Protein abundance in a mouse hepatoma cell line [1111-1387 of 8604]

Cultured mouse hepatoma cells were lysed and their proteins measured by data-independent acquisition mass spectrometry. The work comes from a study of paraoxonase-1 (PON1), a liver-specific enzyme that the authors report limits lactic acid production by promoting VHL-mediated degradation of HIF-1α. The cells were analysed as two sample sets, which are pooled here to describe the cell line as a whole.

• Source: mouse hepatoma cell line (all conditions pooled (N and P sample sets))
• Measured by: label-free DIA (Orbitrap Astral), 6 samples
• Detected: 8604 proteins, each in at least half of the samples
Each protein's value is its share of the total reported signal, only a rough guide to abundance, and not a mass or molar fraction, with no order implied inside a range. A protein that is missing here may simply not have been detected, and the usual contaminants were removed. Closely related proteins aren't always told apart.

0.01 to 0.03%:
• Aars1 [Q8BGQ7]
• Abcc4 [E9Q236]
• Acad8 [Q9D7B6]
• Acadsb [Q9DBL1]
• Acp6 [Q8BP40]
• Acsl4 [Q9QUJ7]
• Acta2 [P62737]
• Adk [P55264]
• Agpat5 [Q9D1E8]
• Ahctf1 [Q8CJF7]
• Ahsa1 [Q8BK64]
• Akap8 [Q9DBR0]
• Alcam [Q61490]
• Ap2a2 [P17427]
• Apc [Q61315]
• Arglu1 [Q3UL36]
• Arpc5l [Q9D898]
• Asah1 [Q9WV54]
• Atl3 [Q91YH5]
• Atp6v1a [P50516]
• Atp6v1b2 [P62814]
• Bag3 [Q9JLV1]
• Bag6 [Q9Z1R2]
• Bak1 [O08734]
• Bckdk [O55028]
• Bphl [Q8R164]
• Bpnt1 [Q9Z0S1]
• Bub3 [Q9WVA3]
• C1galt1 [Q9JJ06]
• Capn2 [O08529]
• Capn5 [O08688]
• Cbx5 [Q61686]
• Ccar1 [Q8CH18]
• Ccar2 [Q8VDP4]
• Cdc73 [Q8JZM7]
• Cgn [P59242]
• Clpp [O88696]
• Cndp2 [Q9D1A2]
• Cope [O89079]
• Cpsf7 [Q8BTV2]
• Csrp1 [P97315]
• Cst3 [P21460]
• Ctnnb1 [Q02248]
• Ctnnd1 [P30999]
• Cyfip1 [Q7TMB8]
• Cystm1 [Q8K353]
• Dap [Q91XC8]
• Dbt [P53395]
• Dcn [P28654]
• Ddx47 [Q9CWX9]
• Derl1 [Q99J56]
• Diaph1 [O08808]
• Dkc1 [Q9ESX5]
• Dnm2 [P39054]
• Dnmt1 [P13864]
• Dpm1 [O70152]
• Dpysl2 [O08553]
• Dynlrb1 [P62627]
• Edc4 [Q3UJB9]
• Egfr [Q01279]
• Eif1ax [Q8BMJ3]
• Eif3c [Q8R1B4]
• Eif3e [P60229]
• Eif4g1 [Q6NZJ6]
• Eif4g2 [Q62448]
• Elob [P62869]
• Eprs1 [Q8CGC7]
• Eps15 [P42567]
• Eral1 [Q9CZU4]
• Fads1 [Q920L1]
• Gaa [P70699]
• Gfm1 [Q8K0D5]
• Gipc2 [Q9Z2H7]
• Glo1 [Q9CPU0]
• Glyr1 [Q922P9]
• Gna13 [P27601]
• Golim4 [Q8BXA1]
• Gorasp2 [Q99JX3]
• Grhpr [Q91Z53]
• Grwd1 [Q810D6]
• H1-1 [P43275]
• H6pd [Q8CFX1]
• Hacd2 [Q9D3B1]
• Hars1 [Q61035]
• Hars2 [Q99KK9]
• Hdhd3 [Q9CYW4]
• Hmga1 [P17095]
• Hmgb3 [O54879]
• Hmox2 [O70252]
• Hnrnpul1 [Q8VDM6]
• Hp1bp3 [Q3TEA8]
• Hsdl2 [Q2TPA8]
• Hsph1 [Q61699]
• Ide [Q9JHR7]
• Idh3g [P70404]
• Igf2bp1 [O88477]
• Ik [Q9Z1M8]
• Iscu [Q9D7P6]
• Isyna1 [Q9JHU9]
• Itga2 [Q62469]
• Itga5 [P11688]
• Itga6 [Q61739]
• Kank2 [Q8BX02]
• Kif5b [Q61768]
• Kpna2 [P52293]
• Kpna3 [O35344]
• Krr1 [Q8BGA5]
• Ktn1 [Q61595]
• Lamc1 [P02468]
• Larp1 [Q6ZQ58]
• Lars1 [Q8BMJ2]
• Lmo7 [E9PYF4]
• Luc7l2 [Q7TNC4]
• Lyn [P25911]
• Lzic [Q8K3C3]
• Macrod1 [Q922B1]
• Man1a2 [P39098]
• Mat2a [Q3THS6]
• Mcm4 [P49717]
• Mdh1 [P14152]
• Mecp2 [Q9Z2D6]
• Mesd [Q9ERE7]
• Mgst3 [Q9CPU4]
• Mical2 [Q8BML1]
• Mmp14 [P53690]
• Mospd2 [Q9CWP6]
• Mrpl19 [Q9D338]
• Mrpl22 [Q8BU88]
• Mrpl28 [Q9D1B9]
• Mrpl37 [Q921S7]
• Mrpl55 [Q9CZ83]
• Mta3 [Q924K8]
• Mtap [Q9CQ65]
• Mtch1 [Q791T5]
• Mtfr1l [Q9CWE0]
• Myo18a [Q9JMH9]
• Nae1 [Q8VBW6]
• Napa [Q9DB05]
• Nat10 [Q8K224]
• Ndufb10 [Q9DCS9]
• Ndufb4 [Q9CQC7]
• Ndufb5 [Q9CQH3]
• Ndufb7 [Q9CR61]
• Ndufs4 [Q9CXZ1]
• Ndufv3 [Q3U422]
• Nectin2 [P32507]
• Nherf2 [Q9JHL1]
• Nmt1 [O70310]
• Noa1 [Q9JJG9]
• Noc4l [Q8BHY2]
• Npepps [Q11011]
• Nploc4 [P60670]
• Nt5c [Q9JM14]
• Nudcd1 [Q6PIP5]
• Nup133 [Q8R0G9]
• Nup188 [Q6ZQH8]
• Nup214 [Q80U93]
• Nup85 [Q8R480]
• Nvl [Q9DBY8]
• Ociad1 [Q9CRD0]
• Pabpc4 [A3KFU5]
• Pacsin3 [Q99JB8]
• Paf1 [Q8K2T8]
• Pafah1b1 [P63005]
• Pafah1b2 [Q61206]
• Pak2 [Q8CIN4]
• Parva [Q9EPC1]
• Pcsk9 [Q80W65]
• Pdcd11 [Q6NS46]
• Pdcd4 [Q61823]
• Pdcd5 [P56812]
• Pdcl3 [Q8BVF2]
• Pdia5 [Q921X9]
• Pdxdc1 [Q99K01]
• Pfdn1 [Q9CWM4]
• Pin1 [Q9QUR7]
• Pitpna [P53810]
• Plxnb1 [Q8CJH3]
• Pnpt1 [Q8K1R3]
• Pon2 [Q62086]
• Ppp1r10 [Q80W00]
• Ppp1r7 [Q3UM45]
• Ppp3ca [P63328]
• Prkar1a [Q9DBC7]
• Prkrip1 [Q9CWV6]
• Prmt1 [Q9JIF0]
• Prpf4 [Q9DAW6]
• Psmb6 [Q60692]
• Psmd3 [P14685]
• Psph [Q99LS3]
• Ptgr3 [Q8BGC4]
• Ptprj [Q64455]
• Pvr [Q8BVF6]
• Pwp2 [Q8BU03]
• Rab21 [P35282]
• Rab5b [P61021]
• Rai14 [Q9EP71]
• Rap2b [P61226]
• Raver1 [Q9CW46]
• Rbbp6 [P97868]
• Rbm25 [B2RY56]
• Rbm39 [Q8VH51]
• Rbms2 [Q8VC70]
• Rcl1 [Q9JJT0]
• Rdx [P26043]
• Reep5 [G3X8R0]
• Rer1 [Q9CQU3]
• Rpa2 [Q62193]
• Rpl19 [P84099]
• Rpl28 [P41105]
• Rpl29 [P47915]
• Rpl31 [P62900]
• Rpl39 [P62892]
• Rpl8 [P62918]
• Rrp9 [Q91WM3]
• Sae1 [Q9R1T2]
• Sccpdh [Q8R127]
• Sdcbp [O08992]
• Septin8 [Q8CHH9]
• Septin9 [Q80UG5]
• Set [Q9EQU5]
• Sf1 [Q64213]
• Sf3a2 [Q62203]
• Sh3bgrl [Q9JJU8]
• Slc25a1 [Q8JZU2]
• Slc25a12 [Q8BH59]
• Slc25a30 [Q9CR58]
• Slc35a1 [Q61420]
• Sltm [Q8CH25]
• Slx9 [P58468]
• Smarca4 [Q3TKT4]
• Smarcd2 [Q99JR8]
• Snrpa [Q62189]
• Snx2 [Q9CWK8]
• Snx5 [Q9D8U8]
• Snx6 [Q6P8X1]
• Src [P05480]
• Srp54 [P14576]
• Srsf10 [Q9R0U0]
• Stag1 [Q9D3E6]
• Stk24 [Q99KH8]
• Sumf2 [Q8BPG6]
• Sumo1 [P63166]
• Synj2bp [Q9D6K5]
• Synpo [Q8CC35]
• Taco1 [Q8K0Z7]
• Tamm41 [Q3TUH1]
• Tfam [P40630]
• Tfrc [Q62351]
• Thrap3 [Q569Z6]
• Tial1 [P70318]
• Tmed10 [Q9D1D4]
• Tmed4 [Q8R1V4]
• Tmed7 [D3YZZ5]
• Tmem165 [P52875]
• Tnpo1 [Q8BFY9]
• Tom1l2 [Q5SRX1]
• Tpd52 [Q62393]
• Tsfm [Q9CZR8]
• Txnrd1 [Q9JMH6]
• Uba2 [Q9Z1F9]
• Ube2l3 [P68037]
• Ubl4a [P21126]
• Uck2 [Q99PM9]
• Uqcc1 [Q9CWU6]
• Uqcc2 [Q9CQY6]
• Uqcrb [Q9D855]
• Uqcrq [Q9CQ69]
• Usp14 [Q9JMA1]
• Usp7 [Q6A4J8]
• Utp18 [Q5SSI6]
• Vps26a [P40336]
• Vrk1 [Q80X41]
• Vwa5a [Q99KC8]
• Zc3h11a [Q6NZF1]
• Zc3hav1 [Q3UPF5]
• Zcchc8 [Q9CYA6]